# Trypanosoma cruzi C4B63_11g488 – Putative rac serine-threonine kinase [A0A2V2VQF7]

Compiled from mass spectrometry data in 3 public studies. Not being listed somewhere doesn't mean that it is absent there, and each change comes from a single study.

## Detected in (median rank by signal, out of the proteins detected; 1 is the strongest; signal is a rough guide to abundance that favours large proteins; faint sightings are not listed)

- cultured cells (Trypanosoma cruzi with Rattus norvegicus) | rank 380 of 3100 (1 study)
- cultured cells | rank 550 of 3200 (1 study)
- trypomastigotes | rank 920 of 2300 (1 study)

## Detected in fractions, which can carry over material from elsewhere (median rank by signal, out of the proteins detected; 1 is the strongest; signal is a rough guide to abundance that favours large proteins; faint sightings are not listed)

- cultured cells, soluble fraction | rank 580 of 2000 (1 study)

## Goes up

- Trypanosoma cruzi Sylvio X10 metacyclic trypomastigotes purified from culture vs Trypanosoma cruzi Sylvio X10 epimastigotes from axenic culture | metacyclic trypomastigotes vs epimastigotes | 1.4x (n=4)
- Trypanosoma cruzi Sylvio X10 amastigotes purified from infected H9-C2 cardiomyocyte cultures vs Trypanosoma cruzi Sylvio X10 epimastigotes from axenic culture | amastigotes vs epimastigotes | 1.5x (n=4)

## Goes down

- Trypanosoma cruzi Sylvio X10 cell culture-derived trypomastigotes from infected H9-C2 cardiomyocyte cultures vs Trypanosoma cruzi Sylvio X10 epimastigotes from axenic culture | cell-derived trypomastigotes vs epimastigotes | 1.4x (n=4)